# Sus scrofa Ras-related protein Rab-5A (RAB5A) [Q06AU6]

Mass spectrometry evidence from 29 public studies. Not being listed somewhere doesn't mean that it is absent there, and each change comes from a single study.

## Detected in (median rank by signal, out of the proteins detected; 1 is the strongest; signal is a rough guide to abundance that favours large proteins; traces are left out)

* caudate nucleus [no. 340 of 5100 (1 study)]
* longissimus dorsi muscle [no. 390 of 5100 (1 study)]
* lung [no. 530 of 4200 (2 studies, 150 to 920)]
* pituitary gland [no. 870 of 6400 (1 study)]
* articular cartilage [no. 260 of 520 (1 study)]
* sperm [no. 500 of 1800 (1 study)]
* pancreas [no. 970 of 6500 (2 studies, 720 to 1200)]
* lung [no. 900 of 4600 (1 study)]
* skeletal muscle [no. 780 of 3000 (1 study)]
* pancreatic ductal organoids [no. 1300 of 8300 (1 study)]
* adenohypophysis [no. 860 of 2600 (1 study)]
* jejunum [no. 1000 of 3500 (1 study)]
* heart left ventricle [no. 1000 of 3500 (1 study)]
* proximal colon [no. 1000 of 3500 (1 study)]
* artery [no. 880 of 2100 (1 study)]
* breast [no. 920 of 2200 (1 study)]
* distal colon [no. 1100 of 3200 (1 study)]
* stomach pylorus [no. 1300 of 3000 (1 study)]
* cecum [no. 1500 of 3500 (1 study)]
* IPEC-J2 cells (Sus scrofa with Salmonella enterica) [no. 1200 of 2100 (1 study)]
* IPEC-J2 cells [no. 1200 of 2000 (1 study)]
* cerebral cortex [no. 1700 of 4600 (1 study)]
* liver [no. 2000 of 5600 (1 study)]
* lung lower lobe [no. 1700 of 3200 (1 study)]
* lung upper lobe [no. 1600 of 2900 (1 study)]
* anterior pituitary cells [no. 2600 of 6400 (1 study)]
* right atrium [no. 2400 of 5200 (1 study)]
* airway leukocytes [no. 1700 of 2400 (1 study)]
* duodenum [no. 2000 of 3500 (1 study)]
* granulosa cells [no. 2100 of 3700 (2 studies, 1600 to 2500)]
* endometrium [no. 2500 of 5100 (1 study)]
* kidney [no. 2000 of 3300 (1 study)]
* WSL cells [no. 2000 of 3300 (2 studies, 2000 to 2100)]
* left atrium [no. 2600 of 5200 (1 study)]
* left ventricle [no. 2900 of 5000 (1 study)]
* right ventricle [no. 3200 of 5000 (1 study)]

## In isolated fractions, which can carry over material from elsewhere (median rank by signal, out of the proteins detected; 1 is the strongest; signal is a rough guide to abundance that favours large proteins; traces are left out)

* seminal plasma, extracellular vesicles [no. 230 of 1200 (1 study)]
* gastric parietal cells, tubulovesicles [no. 470 of 2400 (1 study)]